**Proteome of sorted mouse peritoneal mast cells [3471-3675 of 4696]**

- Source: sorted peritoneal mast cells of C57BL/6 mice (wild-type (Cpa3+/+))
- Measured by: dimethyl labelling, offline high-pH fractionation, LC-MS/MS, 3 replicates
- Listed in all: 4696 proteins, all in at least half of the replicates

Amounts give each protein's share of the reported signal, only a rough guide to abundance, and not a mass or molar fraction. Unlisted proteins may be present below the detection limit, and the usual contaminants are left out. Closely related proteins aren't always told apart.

3471. Type 2 phosphatidylinositol 4,5-bisphosphate 4-phosphatase (Pip4p2)	4.7 ppm
3472. DNA polymerase delta subunit 2 (Pold2)	4.7 ppm
3473. Protein FAM91A1 (Fam91a1)	4.7 ppm
3474. Mothers against decapentaplegic homolog 3 (Smad3)	4.6 ppm
3475. Cullin-2 (Cul2)	4.6 ppm
3476. UV radiation resistance-associated protein (Uvrag)	4.6 ppm, seen in 2 of 3
3477. Mitochondrial carrier homolog 1 (Mtch1)	4.6 ppm, seen in 2 of 3
3478. Transcription factor Sp1 (Sp1)	4.6 ppm
3479. Protein-glucosylgalactosylhydroxylysine glucosidase (Pgghg)	4.6 ppm, seen in 2 of 3
3480. Protein adenylyltransferase SelO, mitochondrial (Selenoo)	4.6 ppm, seen in 2 of 3
3481. Proline-rich protein 12 (Prr12)	4.6 ppm, seen in 2 of 3
3482. Centrosomal protein of 170 kDa (Cep170)	4.6 ppm
3483. Phosphatidylinositol-3,5-bisphosphate 3-phosphatase MTMR6 (Mtmr6)	4.6 ppm
3484. Protein Daple (Ccdc88c)	4.6 ppm
3485. Integrator complex subunit 8 (Ints8)	4.6 ppm, seen in 2 of 3
3486. Complement component C1q receptor (Cd93)	4.6 ppm
3487. Torsin-1A (Tor1a)	4.6 ppm, seen in 2 of 3
3488. ETS-related transcription factor Elf-1 (Elf1)	4.6 ppm
3489. Mitochondrial glutamate carrier 1 (Slc25a22)	4.6 ppm, seen in 2 of 3
3490. N-acetylglucosamine-1-phosphodiester alpha-N-acetylglucosaminidase (Nagpa)	4.6 ppm, seen in 2 of 3
3491. Pumilio homolog 1 (Pum1)	4.6 ppm
3492. CWF19-like protein 1 (Cwf19l1)	4.6 ppm
3493. Neutral amino acid transporter B(0) (Slc1a5)	4.6 ppm
3494. Biogenesis of lysosome-related organelles complex 1 subunit 5 (Bloc1s5)	4.6 ppm
3495. Coiled-coil domain-containing protein 25 (Ccdc25)	4.5 ppm
3496. ATP-dependent RNA helicase SUPV3L1, mitochondrial (Supv3l1)	4.5 ppm
3497. Bromodomain PHD finger transcription factor (Bptf)	4.5 ppm
3498. Endothelial differentiation-related factor 1 (Edf1)	4.5 ppm
3499. Prostaglandin reductase 1 (Ptgr1)	4.5 ppm
3500. DNA-directed RNA polymerase II subunit GRINL1A (Polr2m)	4.5 ppm, seen in 2 of 3
3501. Protein KTI12 homolog (Kti12)	4.5 ppm, seen in 2 of 3
3502. Tripartite motif-containing protein 30A (Trim30a)	4.5 ppm, seen in 2 of 3
3503. G-patch domain and KOW motifs-containing protein (Gpkow)	4.5 ppm
3504. RNA polymerase II subunit A C-terminal domain phosphatase SSU72 (Ssu72)	4.5 ppm
3505. Neurochondrin (Ncdn)	4.5 ppm, seen in 2 of 3
3506. Alpha-aminoadipic semialdehyde dehydrogenase (Aldh7a1)	4.5 ppm
3507. Ubiquitin carboxyl-terminal hydrolase 10 (Usp10)	4.5 ppm
3508. Upstream stimulatory factor 2 (Usf2)	4.5 ppm, seen in 2 of 3
3509. Regulatory-associated protein of mTOR (Rptor)	4.5 ppm, seen in 2 of 3
3510. tRNA (adenine(58)-N(1))-methyltransferase non-catalytic subunit TRM6 (Trmt6)	4.5 ppm, seen in 2 of 3
3511. Cullin-4A (Cul4a)	4.5 ppm, seen in 2 of 3
3512. StAR-related lipid transfer protein 5 (Stard5)	4.5 ppm
3513. Cerebral cavernous malformations protein 2 homolog (Ccm2)	4.5 ppm, seen in 2 of 3
3514. Cyclin-K (Ccnk)	4.4 ppm
3515. OTU domain-containing protein 4 (Otud4)	4.4 ppm
3516. BCL11 transcription factor A (Bcl11a)	4.4 ppm
3517. Zinc finger protein 800 (Znf800)	4.4 ppm
3518. Neuroguidin (Ngdn)	4.4 ppm
3519. Integrator complex subunit 12 (Ints12)	4.4 ppm
3520. Transmembrane protein 168 (Tmem168)	4.4 ppm
3521. Nuclear transcription factor Y subunit gamma (Nfyc)	4.4 ppm, seen in 2 of 3
3522. Lipoma-preferred partner homolog (Lpp)	4.4 ppm
3523. Transducin-like enhancer protein 3 (Tle3)	4.4 ppm, seen in 2 of 3
3524. Ninein (Nin)	4.4 ppm, seen in 2 of 3
3525. Cyclin-dependent kinase 2 (Cdk2/Cdk3)	4.4 ppm
3526. RING-type E3 ubiquitin-protein ligase PPIL2 (Ppil2)	4.4 ppm
3527. Transmembrane 6 superfamily member 1 (Tm6sf1)	4.4 ppm, seen in 2 of 3
3528. SWI/SNF-related matrix-associated actin-dependent regulator of chromatin subfamily D member 1 (Smarcd1)	4.4 ppm
3529. Tubulin-specific chaperone cofactor E-like protein (Tbcel)	4.4 ppm
3530. Ubiquitin-conjugating enzyme E2 variant 2 (Ube2v2)	4.3 ppm, seen in 2 of 3
3531. Vesicle transport protein USE1 (Use1)	4.3 ppm
3532. Serine/threonine-protein phosphatase 1 regulatory subunit 10 (Ppp1r10)	4.3 ppm
3533. REST corepressor 1 (Rcor1/Rcor3)	4.3 ppm
3534. Protein KRI1 homolog (Kri1)	4.3 ppm
3535. Cyclin-dependent kinase 5 (Cdk5)	4.3 ppm
3536. 1-phosphatidylinositol 4,5-bisphosphate phosphodiesterase gamma-1 (Plcg1)	4.3 ppm, seen in 2 of 3
3537. MAP7 domain-containing protein 1 (Map7d1)	4.3 ppm
3538. COMM domain-containing protein 1 (Commd1)	4.3 ppm, seen in 2 of 3
3539. Polyamine deacetylase HDAC10 (Hdac10)	4.3 ppm
3540. Pre-rRNA-processing protein TSR1 homolog (Tsr1)	4.3 ppm, seen in 2 of 3
3541. E3 ubiquitin-protein ligase HECTD3 (Hectd3)	4.3 ppm, seen in 2 of 3
3542. Store-operated calcium entry-associated regulatory factor (Saraf)	4.3 ppm, seen in 2 of 3
3543. PHD finger protein 6 (Phf6)	4.3 ppm
3544. Phospholipid transfer protein (Pltp)	4.3 ppm, seen in 2 of 3
3545. Large ribosomal subunit protein mL39 (Mrpl39)	4.3 ppm
3546. Ribosomal oxygenase 1 (Riox1)	4.3 ppm
3547. ADP-ribosylation factor GTPase-activating protein 1 (Arfgap1)	4.2 ppm
3548. Guanine nucleotide exchange factor VAV3 (Vav3)	4.2 ppm
3549. NADH dehydrogenase [ubiquinone] 1 beta subcomplex subunit 6 (Ndufb6)	4.2 ppm
3550. Small ribosomal subunit protein uS5m (Mrps5)	4.2 ppm
3551. Suppressor of IKBKE 1 (Sike1)	4.2 ppm
3552. Sortilin-related receptor (Sorl1)	4.2 ppm, seen in 2 of 3
3553. Cytosolic iron-sulfur assembly component 2B (Ciao2b)	4.2 ppm, seen in 2 of 3
3554. Prenylated Rab acceptor protein 1 (Rabac1)	4.2 ppm, seen in 2 of 3
3555. Thy-1 membrane glycoprotein (Thy1)	4.2 ppm
3556. DNA repair protein SWI5 homolog (Swi5)	4.2 ppm, seen in 2 of 3
3557. Mitotic deacetylase associated SANT domain protein (Mideas)	4.2 ppm
3558. Nuclear cap-binding protein subunit 2 (Ncbp2)	4.2 ppm
3559. Tumor protein p63-regulated gene 1-like protein (Tprg1l)	4.2 ppm, seen in 2 of 3
3560. Exopolyphosphatase PRUNE1 (Prune1)	4.2 ppm, seen in 2 of 3
3561. TraB domain-containing protein (Trabd)	4.2 ppm
3562. Enhancer of filamentation 1 (Nedd9)	4.2 ppm
3563. Pseudouridylate synthase 1 homolog (Pus1)	4.2 ppm
3564. Centrin-3 (Cetn3)	4.2 ppm
3565. Ribosome-recycling factor, mitochondrial (Mrrf)	4.2 ppm
3566. Histone deacetylase complex subunit SAP30L (Sap30l)	4.2 ppm, seen in 2 of 3
3567. Immunoglobulin superfamily member 6 (Igsf6)	4.2 ppm
3568. Protein YIF1B (Yif1b)	4.2 ppm, seen in 2 of 3
3569. RIKEN cDNA 9930111J21 gene 2 (9930111J21Rik2)	4.2 ppm
3570. Rho GTPase-activating protein 12 (Arhgap12)	4.2 ppm
3571. Phosphoprotein associated with glycosphingolipid-enriched microdomains 1 (Pag1)	4.1 ppm
3572. RNA polymerase-associated protein LEO1 (Leo1)	4.1 ppm, seen in 2 of 3
3573. BLOC-1-related complex subunit 5 (Borcs5)	4.1 ppm
3574. Tyrosine-protein phosphatase non-receptor type 18 (Ptpn18)	4.1 ppm
3575. Vacuolar protein sorting-associated protein 16 homolog (Vps16)	4.1 ppm
3576. Protein phosphatase 1H (Ppm1h)	4.1 ppm
3577. Translation initiation factor eIF2B subunit alpha (Eif2b1)	4.1 ppm
3578. Ubiquitin-conjugating enzyme E2 J1 (Ube2j1)	4.1 ppm
3579. Pumilio homolog 3 (Pum3)	4.1 ppm
3580. Glutathione synthetase (Gss)	4.1 ppm
3581. Golgi reassembly-stacking protein 1 (Gorasp1)	4.1 ppm, seen in 2 of 3
3582. Sec1 family domain-containing protein 2 (Scfd2)	4.1 ppm
3583. Clusterin (Clu)	4.1 ppm
3584. Lymphocyte antigen 6D (Ly6d)	4.1 ppm
3585. Small ribosomal subunit protein mS29 (Dap3)	4.1 ppm
3586. Solute carrier family 38 member 10 (Slc38a10)	4.1 ppm, seen in 2 of 3
3587. Receptor-interacting serine/threonine-protein kinase 2 (Ripk2)	4.1 ppm
3588. Enhancer of mRNA-decapping protein 3 (Edc3)	4.1 ppm
3589. Splicing factor Cactin (Cactin)	4.1 ppm
3590. Nuclear receptor coactivator 3 (Ncoa3)	4 ppm
3591. DENN domain containing 4A (Dennd4a)	4 ppm
3592. Diablo IAP-binding mitochondrial protein (Diablo)	4 ppm
3593. Geranylgeranyl pyrophosphate synthase (Ggps1)	4 ppm
3594. Transmembrane and ubiquitin-like domain-containing protein 1 (Tmub1)	4 ppm
3595. Golgi phosphoprotein 3 (Golph3)	4 ppm
3596. Enhancer of polycomb homolog 1 (Epc1)	4 ppm, seen in 2 of 3
3597. Replication factor C subunit 1 (Rfc1)	4 ppm
3598. BCL2/adenovirus E1B 19 kDa protein-interacting protein 3-like (Bnip3l)	4 ppm
3599. Protoporphyrinogen oxidase (Ppox)	4 ppm
3600. Protein CUSTOS (Custos)	4 ppm, seen in 2 of 3
3601. Dynamin-3 (Dnm3)	4 ppm
3602. E3 ubiquitin-protein ligase RBX1 (Rbx1)	4 ppm
3603. C-type lectin domain family 2 member D (Clec2d)	4 ppm
3604. Endoplasmic reticulum-Golgi intermediate compartment protein 3 (Ergic3)	4 ppm
3605. Large ribosomal subunit protein mL46 (Mrpl46)	4 ppm
3606. Beta-2-glycoprotein 1 (Apoh)	4 ppm, seen in 2 of 3
3607. Uroporphyrinogen decarboxylase (Urod)	4 ppm, seen in 2 of 3
3608. Signal transducing adapter molecule 2 (Stam2)	4 ppm
3609. DNA polymerase beta (Polb)	4 ppm
3610. Solute carrier family 12 member 6 (Slc12a6)	4 ppm, seen in 2 of 3
3611. Huntingtin-interacting protein K (Hypk)	4 ppm
3612. Transmembrane 9 superfamily member 1 (Tm9sf1)	4 ppm, seen in 2 of 3
3613. Tuberin (Tsc2)	4 ppm
3614. 3-oxoacyl-[acyl-carrier-protein] reductase (Cbr4)	4 ppm
3615. Erbin (Erbin)	3.9 ppm, seen in 2 of 3
3616. Ubiquitin carboxyl-terminal hydrolase 16 (Usp16)	3.9 ppm, seen in 2 of 3
3617. SH3 domain and tetratricopeptide repeats 1 (Sh3tc1)	3.9 ppm, seen in 2 of 3
3618. Glucosamine-6-phosphate deaminase 2 (Gnpda2)	3.9 ppm
3619. Alpha-galactosidase A (Gla)	3.9 ppm, seen in 2 of 3
3620. Cilia- and flagella-associated protein 54 (Cfap54)	3.9 ppm, seen in 2 of 3
3621. Serine/threonine-protein phosphatase 2A 56 kDa regulatory subunit epsilon isoform (Ppp2r5e)	3.9 ppm
3622. Biogenesis of lysosome-related organelles complex 1 subunit 4 (Bloc1s4)	3.9 ppm, seen in 2 of 3
3623. Centromere/kinetochore protein zw10 homolog (Zw10)	3.9 ppm
3624. Thioredoxin reductase-like selenoprotein T (Selenot)	3.9 ppm, seen in 2 of 3
3625. E3 ubiquitin-protein ligase TRIM33 (Trim33)	3.9 ppm
3626. H(+)/Cl(-) exchange transporter 7 (Clcn7)	3.9 ppm
3627. Interferon-stimulated 20 kDa exonuclease-like 2 (Isg20l2)	3.9 ppm
3628. Guanine nucleotide-binding protein-like 1 (Gnl1)	3.9 ppm, seen in 2 of 3
3629. DNA methyltransferase 1-associated protein 1 (Dmap1)	3.9 ppm
3630. Induced myeloid leukemia cell differentiation protein Mcl-1 homolog (Mcl1)	3.9 ppm
3631. U3 small nucleolar RNA-interacting protein 2 (Rrp9)	3.9 ppm, seen in 2 of 3
3632. tRNA methyltransferase 10 homolog C (Trmt10c)	3.9 ppm
3633. PITH domain-containing protein 1 (Pithd1)	3.9 ppm
3634. Glucocorticoid modulatory element-binding protein 2 (Gmeb2)	3.9 ppm
3635. Integrator complex subunit 1 (Ints1)	3.9 ppm, seen in 2 of 3
3636. Sphingosine-1-phosphate phosphatase 1 (Sgpp1)	3.9 ppm
3637. Metallothionein-1 (Mt1)	3.9 ppm, seen in 2 of 3
3638. Transient receptor potential cation channel subfamily V member 2 (Trpv2)	3.9 ppm
3639. NudC domain-containing protein 1 (Nudcd1)	3.9 ppm, seen in 2 of 3
3640. SWI/SNF complex subunit SMARCC1 (Smarcc1)	3.9 ppm
3641. Mitochondrial antiviral-signaling protein (Mavs)	3.9 ppm
3642. Aldehyde dehydrogenase X, mitochondrial (Aldh1b1)	3.8 ppm
3643. Small ribosomal subunit protein uS9m (Mrps9)	3.8 ppm
3644. BAG family molecular chaperone regulator 3 (Bag3)	3.8 ppm
3645. Autophagy protein 5 (Atg5)	3.8 ppm
3646. Mediator of DNA damage checkpoint protein 1 (Mdc1)	3.8 ppm
3647. Alpha-ketoglutarate dehydrogenase component 4 (Kgd4)	3.8 ppm
3648. Transmembrane protein with metallophosphoesterase domain (Tmppe)	3.8 ppm, seen in 2 of 3
3649. Bromodomain-containing protein 3 (Brd3)	3.8 ppm
3650. SNARE-associated protein Snapin (Snapin)	3.8 ppm
3651. Signal recognition particle 9 kDa protein (Srp9)	3.8 ppm
3652. ATP-dependent zinc metalloprotease YME1L1 (Yme1l1)	3.8 ppm
3653. E3 ubiquitin-protein ligase RMND5A (Rmnd5a)	3.8 ppm, seen in 2 of 3
3654. Caspase recruitment domain-containing protein 9 (Card9)	3.8 ppm
3655. ATPase family, AAA domain containing 2B (Atad2b)	3.8 ppm
3656. Pescadillo homolog (Pes1)	3.8 ppm
3657. Double-strand break repair protein MRE11 (Mre11)	3.8 ppm
3658. SID1 transmembrane family member 2 (Sidt2)	3.8 ppm
3659. Fragile X messenger ribonucleoprotein 1 (Fmr1)	3.8 ppm
3660. Tether containing UBX domain for GLUT4 (Aspscr1)	3.8 ppm
3661. Replication protein A 32 kDa subunit (Rpa2)	3.8 ppm
3662. Striatin-interacting protein 1 (Strip1)	3.8 ppm
3663. Kelch repeat and BTB domain-containing protein 11 (Kbtbd11)	3.8 ppm
3664. Conserved oligomeric Golgi complex subunit 4 (Cog4)	3.8 ppm, seen in 2 of 3
3665. Ragulator complex protein LAMTOR5 (Lamtor5)	3.8 ppm
3666. Interleukin-1 receptor accessory protein (Il1rap)	3.8 ppm, seen in 2 of 3
3667. Phosphofurin acidic cluster sorting protein 2 (Pacs2)	3.8 ppm, seen in 2 of 3
3668. Nucleolar complex protein 4 homolog (Noc4l)	3.8 ppm, seen in 2 of 3
3669. Mannose-6-phosphate isomerase (Mpi)	3.8 ppm
3670. Cdc42 effector protein 4 (Cdc42ep4)	3.8 ppm
3671. Signal transducer and activator of transcription 5B (Stat5b)	3.8 ppm
3672. Translation initiation factor eIF2B subunit delta (Eif2b4)	3.8 ppm
3673. Flt3-interacting zinc finger protein 1 (Fiz1)	3.7 ppm
3674. Zinc finger protein 830 (Znf830)	3.7 ppm
3675. E3 ubiquitin-protein ligase Jade-2 (Jade2)	3.7 ppm, seen in 2 of 3